**Hordeum vulgare A0A287NYX4 – Uncharacterized protein**

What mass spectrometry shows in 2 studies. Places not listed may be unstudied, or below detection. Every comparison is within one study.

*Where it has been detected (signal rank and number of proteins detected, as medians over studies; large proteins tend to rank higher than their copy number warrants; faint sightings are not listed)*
root; no. 640 of 1900 (1 study)
shoot; no. 970 of 1800 (1 study)
root tip; no. 2400 of 3900 (1 study)